== Veillonella parvula xanthine dehydrogenase mutant versus wild type: spent-medium metabolites (HILIC negative mode) ==

Spent medium of Veillonella parvula SKV38 with a disrupted xanthine dehydrogenase gene (xdh) was compared with that of the wild-type strain, both grown without drug in rich SK medium. Xanthine dehydrogenase oxidizes hypoxanthine to xanthine and then to urate, an early step in bacterial purine breakdown.

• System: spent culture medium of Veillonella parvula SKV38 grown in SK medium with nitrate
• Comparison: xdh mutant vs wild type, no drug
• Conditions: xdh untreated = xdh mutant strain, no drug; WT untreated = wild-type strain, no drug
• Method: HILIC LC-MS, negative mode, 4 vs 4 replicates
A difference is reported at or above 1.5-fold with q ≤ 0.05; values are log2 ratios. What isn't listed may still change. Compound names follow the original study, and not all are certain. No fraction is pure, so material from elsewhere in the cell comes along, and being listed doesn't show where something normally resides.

Of 82 compounds compared, 1 was higher and none lower in “xdh untreated” than in “WT untreated”.

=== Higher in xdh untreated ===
name	log2 fold change	replicates agreeing
Hypoxanthine	+7.0	4/4

Hypoxanthine, the first substrate of xanthine dehydrogenase, builds up about 126-fold in the mutant's medium, as expected when its oxidation is blocked. The four replicates per condition are wells split from a single culture, not independent cultures.